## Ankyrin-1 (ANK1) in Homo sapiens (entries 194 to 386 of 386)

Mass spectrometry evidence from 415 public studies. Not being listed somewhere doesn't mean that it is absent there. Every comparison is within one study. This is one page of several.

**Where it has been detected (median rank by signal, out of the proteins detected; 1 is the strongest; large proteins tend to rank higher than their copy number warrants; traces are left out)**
LM2 cells	no. 3600 of 7100 (1 study)
PSN1 cells	no. 4100 of 8900 (1 study)
KYSE-270 cells	no. 3900 of 8300 (1 study)
Huh7 xenograft tumor (Homo sapiens with Mus musculus)	no. 2900 of 4400 (1 study)
mesenchymal stem cells	no. 3800 of 7500 (1 study)
giant cell tumor of bone cells	no. 3700 of 7000 (1 study)
colorectal tumor	no. 3200 of 5100 (4 studies, 2100 to 4000)
AML blasts	no. 3100 of 5000 (1 study)
KM12L4a cells	no. 3300 of 5600 (1 study)
perirhinal cortex	no. 3100 of 4900 (1 study)
CD34+ bone marrow cells	no. 2900 of 4100 (1 study)
induced pluripotent stem cells	no. 4200 of 8800 (2 studies, 4000 to 4400)
A549-ACE2 cells (Homo sapiens with Severe acute respiratory syndrome-related coronavirus)	no. 3200 of 4800 (1 study)
glioma stem cells	no. 4000 of 7000 (1 study)
Ewing sarcoma xenograft tumors (Homo sapiens with Mus musculus)	no. 3600 of 5600 (1 study)
iPSC-derived neurons	no. 3800 of 6200 (2 studies, 2800 to 4800)
low-grade serous ovarian carcinoma cell lines	no. 3600 of 5500 (1 study)
embryoid bodies	no. 4800 of 9500 (1 study)
BE(2)-C cells	no. 4200 of 7400 (1 study)
induced neurons	no. 4300 of 7600 (3 studies, 3300 to 5200)
osteoblasts	no. 4200 of 7100 (1 study)
skin fibroblasts	no. 4000 of 6500 (2 studies, 2600 to 5500)
HEK293T cells	no. 4500 of 8100 (3 studies, 3300 to 6400)
CD34+ hematopoietic stem/progenitor cells	no. 4200 of 7000 (1 study)
mesangial cells	no. 4200 of 6800 (1 study)
PANC-1 cells	no. 4500 of 7800 (3 studies, 4300 to 4500)
iPSC-derived retinal pigment epithelium	no. 4500 of 7600 (1 study)
U-87 MG cells	no. 4600 of 7400 (1 study)
gastric cancer cell lines	no. 4600 of 7500 (1 study)
iPSC-derived dopaminergic neurons	no. 5000 of 8800 (1 study)
foreskin fibroblasts	no. 5200 of 8800 (1 study)
1321N1 cells	no. 5800 of 11000 (1 study)
SH-SY5Y cells	no. 4800 of 7500 (3 studies, 1500 to 5200)
KBM-7 cells	no. 4800 of 7500 (1 study)
fibroblasts (Homo sapiens with Human betaherpesvirus 5)	no. 4600 of 6900 (1 study)
HaCaT cells (Homo sapiens with Human alphaherpesvirus 1)	no. 4600 of 6600 (1 study)
MDA-MB-231 cells	no. 4900 of 7700 (7 studies, 1600 to 6100)
A-498 cells	no. 4900 of 7400 (1 study)
NCI-H660 cells	no. 5700 of 9500 (1 study)
mobilized peripheral blood CD34+ cells	no. 5500 of 8300 (1 study)
embryonic stem cells	no. 5900 of 9000 (1 study)
iPSC-derived cardiomyocytes	no. 7000 of 11000 (1 study)

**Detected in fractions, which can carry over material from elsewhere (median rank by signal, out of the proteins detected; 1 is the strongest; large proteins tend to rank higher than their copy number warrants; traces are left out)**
red blood cells, membranes	no. 4 of 770 (2 studies, 4 to 5)
red blood cells, membrane vesicles	no. 8 of 410 (1 study)
hemodialysis filter membrane eluate, eluate	no. 23 of 1000 (1 study)
adipocytes, extracellular vesicles	no. 28 of 920 (1 study)
breast adipose tissue, extracellular vesicles	no. 55 of 2300 (1 study)
metastatic melanoma tissue, extracellular vesicles	no. 96 of 6000 (1 study)
cerebral cortex, microvessels	no. 110 of 6100 (1 study)
angular gyrus, sarkosyl-insoluble fraction	no. 160 of 7500 (1 study)
neuroblastoma xenograft, plasma membrane	no. 120 of 4300 (1 study)
stromal vascular fraction, extracellular vesicles	no. 38 of 390 (1 study)
placenta, extracellular matrix	no. 86 of 1100 (1 study)
aortic valve, extracellular vesicles	no. 93 of 900 (1 study)
blood plasma, extracellular vesicles	no. 120 of 1100 (6 studies, 65 to 480)
carotid atherosclerotic plaque, extracellular vesicles	no. 130 of 980 (2 studies, 110 to 160)
prefrontal cortex, large extracellular vesicles	no. 140 of 1100 (1 study)
bone marrow, extracellular vesicles	no. 140 of 950 (1 study)
skeletal muscle, mitochondria-enriched fraction	no. 160 of 1100 (1 study)
K562 cells, NP-40-soluble fraction	no. 380 of 5400 (1 study)
blood serum, depleted of abundant proteins	no. 190 of 1200 (1 study)
spinal cord, synaptoneurosomes	no. 480 of 5500 (1 study)
MEG-01 cells, secretome	no. 320 of 2300 (1 study)
ascites, extracellular vesicles	no. 300 of 1500 (1 study)
white matter, extracellular vesicles	no. 530 of 3500 (1 study)
liver, microsomes	no. 570 of 3800 (1 study)
K562 cells, lysosomal insoluble fraction	no. 560 of 3600 (1 study)
skin, cellular extract	no. 420 of 1500 (1 study)
cerebral cortex, synaptoneurosomes	no. 960 of 5400 (1 study)
angular gyrus, Sarkosyl-soluble fraction	no. 850 of 4000 (1 study)
K562 cells, lysosomes	no. 940 of 3700 (1 study)
fibroblasts, cytosol (Homo sapiens with Murine respirovirus)	no. 1300 of 5900 (1 study)
fibroblasts, cytosol	no. 1300 of 6100 (1 study)
fibroblasts, organelles	no. 1600 of 6700 (1 study)
fibroblasts, organelles (Homo sapiens with Murine respirovirus)	no. 1600 of 6700 (1 study)

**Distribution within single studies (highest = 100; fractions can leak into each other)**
BT-549 cells 100, HCC1937 cells 24, HCC1187 cells 20, MCF7 cells 19, down to LCC2 cells 15
CAL-51 cells 100, MDA-MB-157 cells 47, HCC1143 cells 37, SUM149PT cells 27, down to T47D cells 15
BT-549 cells 100, MDA-MB-231 cells 31, HCC1937 cells 21, SUM185PE cells 19, down to HCC1599 cells 16
UT-7 cells 100, HEL92.1.7 cells 29, SET-2 cells 18, OCI-AML2 cells 1, down to MV4-11 cells 1
COG-LL-356h cells 100, CCRF-SB cells 79, NALM-16 cells 25, P30-OHKUBO cells 25, down to COG-LL-332h cells 11
TT cells 100, COR-L24 cells 81, KYSE-270 cells 52
stromal vascular fraction 100, white adipose tissue 57, adipocytes 5
HuH-6 cells 100, PH5CH hepatocytes 85, HLE cells 16, SNU-387 cells 9, down to HepG2 cells 1
K562 cells 100, NCI-H1975 cells 10, BLM cells 7
MIA PaCa-2 cells 100, SW1990 cells 46, AsPC-1 cells 29, PANC-1 cells 15, down to Panc 10.05 cells 1
K562 cells 100, A549 cells 2, GAMG cells 1, RKO cells 1, down to LNCaP cells 1
PH5CM-LTb1 cells 100, PH5CH-LTm cells 64, Huh-6 cells 60, PH5CH cells 51, down to HepG2 cells 1
fractions of blood plasma: extracellular vesicles 100, depleted of abundant proteins 2
A2780 cells 100, IGROV1 cells 100, KURAMOCHI cells 92, OVSAHO cells 84, down to CaOV3 cells 31
red blood cells 100, reticulocytes 65, bone marrow reticulocytes 46
MOLM-16 cells 100, K562 cells 30, NOMO-1 cells 7

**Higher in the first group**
bleomycin (60 ug/mL, 72 h) vs DMSO control, in human A549 lung adenocarcinoma cells: 2.6× (n=5)
BT-549 triple-negative breast cancer cells vs non-tumorigenic MCF-10A cells, in human BT-549 breast cancer cells vs human MCF-10A breast epithelial cells: 15× (n=9)
0.1% blood spike-in vs no blood, in cerebrospinal fluid from human donors: 16× (n=4)
1% blood spike-in vs no blood, in cerebrospinal fluid from human donors: 43× (n=4)
subarachnoid hemorrhage vs control, in cerebrospinal fluid from human patients: 2.2× (n=4)
FBL knockdown vs scrambled control, 96 h, in cultured human cells: 1.3× (n=3)
polychromatophilic stage vs late basophilic stage, in FACS-sorted erythroid cells from in vitro differentiation of human CD34+ hematopoietic stem and progenitor cells: 1.8× (n=4)
orthochromatic stage vs polychromatophilic stage, in FACS-sorted erythroid cells from in vitro differentiation of human CD34+ hematopoietic stem and progenitor cells: 1.7× (n=4)
YRDC knockdown vs control knockdown, both in high threonine medium, in human GSC456 glioblastoma stem cells: 1.6× (n=4)
14 days on 2D polystyrene vs day 0, in CD34-positive hematopoietic stem cells from mobilized peripheral blood of healthy donors, expanded in vitro: 1.9× (n=4)
14 days on 3D PDMS scaffolds vs day 0, in CD34-positive hematopoietic stem cells from mobilized peripheral blood of healthy donors, expanded in vitro: 1.9× (n=4)
day 7 vs day 0 of differentiation, in human imBMEP-A immortalized bone marrow erythroid progenitor cells: 3.7× (n=8)
day 7 of neuronal induction vs undifferentiated iPSCs, in human iPSC-derived cells carrying doxycycline-inducible NGN2, cultured feeder-free: 9.9× (n=3)
day 14 of neuronal induction vs undifferentiated iPSCs, in human iPSC-derived cells carrying doxycycline-inducible NGN2, cultured feeder-free: 9.4× (n=3)
aneurysm tissue without thrombus vs control aorta, in infrarenal abdominal aorta tissue from human adults: 19× (n=5)
day 10 of neuronal differentiation vs undifferentiated iPSCs, in human KOLF2.1J iPSCs differentiated into neurons in culture: 1.5× (n=5)
day 14 of neuronal differentiation vs undifferentiated iPSCs, in human KOLF2.1J iPSCs differentiated into neurons in culture: 1.6× (n=5)
day 21 of neuronal differentiation vs undifferentiated iPSCs, in human KOLF2.1J iPSCs differentiated into neurons in culture: 2× (n=5)
day 28 of neuronal differentiation vs undifferentiated iPSCs, in human KOLF2.1J iPSCs differentiated into neurons in culture: 2.3× (n=5)
day 5 vs day 0 of doxycycline-induced NGN3 differentiation, in human NGN3-inducible iPSC-derived neurons (NGN3m line) differentiated in culture: 6.8× (n=3)
day 5 vs day 3 of doxycycline-induced NGN3 differentiation, in human NGN3-inducible iPSC-derived neurons (NGN3m line) differentiated in culture: 3.8× (n=3)
chromophobe renal cell carcinoma tumour vs adjacent healthy kidney tissue, in adjacent non-tumour kidney tissue from patients with chromophobe renal cell carcinoma: 7.6× (n=10)
day 15 of differentiation vs day 0, wild type, in human LUHMES cells differentiated towards neurons in culture: quantified only in WT day 15 (n=3)
cisplatin-resistant vs cisplatin-sensitive, in human MDA-MB-231 triple-negative breast cancer cells: 1.5× (n=3)
palbociclib (7 days) vs DMSO, in serum-containing medium, in human MDA-MB-231 breast cancer cells: 1.3× (n=2)
radioresistant vs parental (radiosensitive), in human MDA-MB-231 triple-negative breast cancer cells: 4.1× (n=3)
IGF1 supplementation vs none, day 3 of differentiation, in primary human myotubes differentiated in culture from skeletal muscle myoblasts in serum-free medium: 4.5× (n=4)
IGF1 supplementation vs none, day 5 of differentiation, in primary human myotubes differentiated in culture from skeletal muscle myoblasts in serum-free medium: 3.5× (n=4)
IGF1 supplementation vs none, day 7 of differentiation, in primary human myotubes differentiated in culture from skeletal muscle myoblasts in serum-free medium: 2.5× (n=4)
IGF1 supplementation vs none, day 8 of differentiation, in primary human myotubes differentiated in culture from skeletal muscle myoblasts in serum-free medium: 2.1× (n=4); this study has 4 more such comparisons
erythrocytes vs circulating reticulocytes, in human erythrocytes isolated from peripheral blood vs human circulating reticulocytes isolated from peripheral blood: 1.6× (n=4)
blood frozen at -80 °C for 21 days vs fresh, extruded vesicles, in erythrocyte membrane vesicles extruded from ghosts of human donor erythrocytes: 2.5× (n=3)
blood frozen at -80 °C for 21 days vs fresh, ultracentrifuged vesicles, in erythrocyte membrane vesicles from human donor erythrocytes, purified by ultracentrifugation on a citrate cushion: 6.6× (n=3)
differentiated vs undifferentiated, wild type, in human SH-SY5Y neuroblastoma cells: quantified only in Diff WT (n=3)
2 days after wounding vs 1 day after wounding, in full-thickness skin biopsies from leg wounds of healthy older adults: 3.3× (n=14)
7 days after wounding vs 1 day after wounding, in full-thickness skin biopsies from leg wounds of healthy older adults: 2.5× (n=14)
leiomyosarcoma vs undifferentiated pleomorphic sarcoma, in formalin-fixed paraffin-embedded soft tissue sarcoma tumours from patients: 2× (n=10)
periprosthetic joint infection vs non-infectious arthroplasty failure, in sonicate fluid from arthroplasty components removed at revision surgery from people: 1.9× (n=24)
semantic dementia vs non-demented controls, in laser-microdissected grey matter of temporal cortex from human post-mortem brain: 1.6× (n=22)
reconditioning with whole blood vs decellularized, in tissue-engineered human veins: 4× (n=15)
etoposide-resistant WERI-ETOR vs parental WERI-RB1, in human WERI-RB1 retinoblastoma cells: 3.3× (n=5)

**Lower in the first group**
adrenocortical tumour vs normal adrenal tissue, in adrenal gland tissue from children: 3.3× (n=32)
triple-negative breast tumor vs matched adjacent non-tumor tissue, in surgically resected breast tissue from patients with triple-negative breast cancer: 9.9× (n=9)
RS-35d (20 µM, 24 h) vs DMSO vehicle, in human BxPC-3 pancreatic ductal adenocarcinoma cells: 1.7× (n=3)
colon tumour vs non-tumour mucosa, in extracellular vesicles isolated from the interstitium of human colon tissue: 4.7× (n=10)
colorectal cancer tumor vs adjacent normal tissue, in colon tissue from colorectal cancer patients: 1.5× (n=45)
colorectal adenocarcinoma vs matched benign colonic mucosa, in colorectal adenocarcinoma tissue of colorectal cancer patients vs colonic mucosa of colorectal cancer patients: 2.9× (n=15)
invasive carcinoma vs FOXJ1-negative epithelium, in laser-microdissected epithelial cells from human fallopian tube lesions and high-grade serous carcinoma: 2× (n=6)
5 µM FRB44 vs untreated, in patient-derived GNS166 glioma stem cells cultured as adherent neural stem cell cultures: 2.2× (n=4)
5 µM FRB56 vs untreated, in patient-derived GNS166 glioma stem cells cultured as adherent neural stem cell cultures: 2.3× (n=4)
HCMV infection (72 h) vs mock, in wild-type cells, in human HFF-1 foreskin fibroblasts: 1.6× (n=4)
HCMV infection (72 h) vs mock, in ZAP knockout cells, in human HFF-1 foreskin fibroblasts: 1.7× (n=4)
day 1 vs day 0 of neuronal differentiation, in H9 human embryonic stem cells differentiating into induced neurons by NGN2 induction: 1.5× (n=2)
day 2 vs day 0 of neuronal differentiation, in H9 human embryonic stem cells differentiating into induced neurons by NGN2 induction: 3× (n=2)
day 4 vs day 0 of neuronal differentiation, in H9 human embryonic stem cells differentiating into induced neurons by NGN2 induction: 4.2× (n=2)
day 6 vs day 0 of neuronal differentiation, in H9 human embryonic stem cells differentiating into induced neurons by NGN2 induction: 3.2× (n=2); this study has 2 more such comparisons
iPSC 201B7 vs parental dermal fibroblasts, in human induced pluripotent stem cells 201B7 vs human dermal fibroblasts HDF1388 in culture: 1.7× (n=3)
day 17 of differentiation vs day 0, in human induced pluripotent stem cells differentiated into keratinocytes in culture: 2.1× (n=5)
passage 0 vs day 17 of differentiation, in human induced pluripotent stem cells differentiated into keratinocytes in culture: quantified only in Day 17 (n=5)
PMA vs untreated, in SNORD127-inactivated cells, in human K562 cells with SNORD127 gene inactivated: 1.6× (n=3)
PMA vs untreated, in SNORD98-inactivated cells, in human K562 cells with SNORD98 gene inactivated: 1.6× (n=4)
lung adenocarcinoma vs matched adjacent normal lung, in surgically resected lung tissue from lung adenocarcinoma patients: 8× (n=22)
lung tumor vs normal tumor-adjacent tissue, in lung tissue of non-small cell lung cancer patients: 4.3× (n=25)
day 3 vs day 0 of neuronal induction, 2D culture, in human ReNcell neural stem cells differentiated into neurons: 2.1× (n=2)
day 8 vs day 0 of neuronal induction, 2D culture, in human ReNcell neural stem cells differentiated into neurons: 3.4× (n=2)
day 18 vs day 0 of neuronal induction, 2D culture, in human ReNcell neural stem cells differentiated into neurons: 3.9× (n=2)
day 3 vs day 0 of neuronal induction, 3D culture, in human ReNcell neural stem cells differentiated into neurons: 1.8× (n=2); this study has 2 more such comparisons
lesional vs normally looking skin of psoriasis patients, in skin biopsies of human volunteers and psoriasis patients: 2.3× (n=5)
2% DMSO vs N2B27 medium without DMSO, in human naive pluripotent stem cells differentiated in 2D culture toward trophectoderm: 1.7×

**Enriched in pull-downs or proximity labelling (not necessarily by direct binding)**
nanoparticle set A enrichment vs no nanoparticles, in human cerebrospinal fluid peptides in the flow-through of mixed-mode anion exchange glycopeptide enrichment: 5.9× (n=2)
PLK1-3HA pull-down vs control pull-down, in anti-HA pull-downs from human cultured cells arrested in mitosis with nocodazole and treated with BI-2536: quantified only in PLK1-3HA (n=6)

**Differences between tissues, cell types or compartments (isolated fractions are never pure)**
late vs early endosomes, infected without amphotericin B, in Homo sapiens A549 cells: 1.5× lower (n=3)
adipocyte-fraction EVs vs stromal vascular fraction EVs, in Homo sapiens extracellular vesicles: 3.5× higher (n=11)
primary adipocytes vs stromal vascular fraction, in Homo sapiens: 21× lower (n=7)
EV-rich SEC fraction vs bulk protein SEC fraction, in Homo sapiens ascites: 69× higher (n=12)
nucleus vs cytosol, resting cells, in Homo sapiens CD4+ T cells: 4.5× lower (n=3)
membrane/organelle fraction vs cytosol, resting cells, in Homo sapiens CD4+ T cells: 3.4× lower (n=3)
artery vs adjacent parenchyma, non-demented control, in Homo sapiens: quantified only in Control artery (n=4)
isolated cerebral vessels vs bulk cortical tissue, in cortical brain tissue of healthy adult humans: 7.4× higher (n=4)
cultured fibroblasts vs cultured keratinocytes, in Homo sapiens: 3.8× lower (n=5)
fibroblastic foci vs IPF alveoli, in laser-capture microdissected formalin-fixed lung tissue from humans: 14× lower (n=12)
HepG2 cells vs PH5CH hepatocytes, in Homo sapiens: 130× lower (n=3)
KURAMOCHI vs CAOV3 cells, in Homo sapiens: 3× higher (n=6)
red blood cells vs dermal interstitial fluid, in Homo sapiens: 850× higher (n=5)
skull vs vertebra, in Homo sapiens: 1.7× higher (n=15)
subacromial bursa vs supraspinatus tendon, in Homo sapiens: 3.5× higher (n=7)
visceral vs subcutaneous adipose tissue, in Homo sapiens: 3.5× lower (n=32)

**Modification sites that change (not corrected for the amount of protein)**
K801 ubiquitylation (GlyGly on lysine) (P16157): atrial fibrillation vs sinus rhythm, in left atrial appendage tissue of patients undergoing cardiac valve surgery: 1.6× lower (n=3)
S1428 phosphorylation (P16157): orthochromatic stage vs polychromatophilic stage, in FACS-sorted erythroid cells from in vitro differentiation of human CD34+ hematopoietic stem and progenitor cells: 3.7× higher (n=4)
S1666 phosphorylation (P16157): CT45 siRNA vs control siRNA, carboplatin, in human 59M ovarian cancer cells: quantified only in siCtrl carboplatin (n=4)
S1686 phosphorylation (P16157): CRP-XL (10 µg/ml, 5 min) vs resting, in washed blood platelets from healthy adult volunteers: 1.6× lower (n=5)
S1686 phosphorylation (P16157): 10% serum (10 min) vs untreated, in human HaCaT cells: 1.6× lower (n=4)
S1686 phosphorylation (P16157): advanced heart failure vs non-failing control, in left ventricle myocardium of adult humans: quantified only in Heart failure (n=8)
S429 phosphorylation (P16157): vvDD-IL2 vaccinia virus infection vs mock, in human PANC-1 pancreatic carcinoma cells: 1.5× lower (n=4)
S759 phosphorylation (P16157): orthochromatic stage vs polychromatophilic stage, in FACS-sorted erythroid cells from in vitro differentiation of human CD34+ hematopoietic stem and progenitor cells: 3.3× higher (n=4)
S794 phosphorylation (P16157): orthochromatic stage vs polychromatophilic stage, in FACS-sorted erythroid cells from in vitro differentiation of human CD34+ hematopoietic stem and progenitor cells: 2.8× higher (n=4)
S834 phosphorylation (P16157): advanced heart failure vs non-failing control, in left ventricle myocardium of adult humans: 4.1× higher (n=8)
S834 phosphorylation (P16157): vvDD-IL2 vaccinia virus infection vs mock, in human PANC-1 pancreatic carcinoma cells: 1.8× lower (n=4)
S834 phosphorylation (P16157): 8 days vs 0 min of differentiation, in human pluripotent stem cells differentiating into cerebral organoids: 2.4× higher (n=4)
S856 phosphorylation (P16157): orthochromatic stage vs polychromatophilic stage, in FACS-sorted erythroid cells from in vitro differentiation of human CD34+ hematopoietic stem and progenitor cells: 2.4× higher (n=4)
T1684 phosphorylation (P16157): orthochromatic stage vs polychromatophilic stage, in FACS-sorted erythroid cells from in vitro differentiation of human CD34+ hematopoietic stem and progenitor cells: 2.7× lower (n=4)
T961 phosphorylation (P16157): orthochromatic stage vs polychromatophilic stage, in FACS-sorted erythroid cells from in vitro differentiation of human CD34+ hematopoietic stem and progenitor cells: 4.2× higher (n=4)